# Porphobilinogen deaminase (HEM3), Saccharomyces cerevisiae

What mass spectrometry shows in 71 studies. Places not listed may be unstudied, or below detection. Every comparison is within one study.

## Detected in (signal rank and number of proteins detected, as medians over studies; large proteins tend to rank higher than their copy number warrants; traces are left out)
- colonies: no. 800 of 2500 (1 study)
- cultured cells: no. 1300 of 3300 (67 studies, middle half 1000 to 1500)

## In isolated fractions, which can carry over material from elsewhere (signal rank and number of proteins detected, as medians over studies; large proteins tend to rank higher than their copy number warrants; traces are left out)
- cultured cells, soluble fraction: no. 430 of 2700 (1 study)
- cultured cells, nucleus: no. 900 of 3300 (1 study)

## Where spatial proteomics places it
- cytosol: yeast cells

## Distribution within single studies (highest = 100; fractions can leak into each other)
- fractions of cultured cells: cytosol 100, 24,000 g pellet 17, 3,000 g pellet 17, 12,000 g pellet 14, down to 78,000 g pellet 2

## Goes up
- 37 °C for 60 min vs 25 °C, Hsf1-depleted Msn2/4-deleted cells — Saccharomyces cerevisiae cells — 5.8× (n=3)
- desiccated and rehydrated soluble fraction vs total lysate — clarified lysate of Saccharomyces cerevisiae BY4742 cells from log-phase culture — 2.5× (n=3)
- ethanol vs glucose as carbon source, wild type — Saccharomyces cerevisiae cells — 1.5× (n=4)
- 37 °C vs 23 °C in wild type — mitochondria isolated from Saccharomyces cerevisiae YPH499 cells — 1.8× (n=4)

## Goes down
- tunicamycin (4 h) vs untreated — wild-type Saccharomyces cerevisiae cells grown in SCD medium — 1.6× (n=4)
- tunicamycin (4 h) vs untreated, in rpn4 deletion cells — wild-type Saccharomyces cerevisiae cells grown in SCD medium — 1.6× (n=4)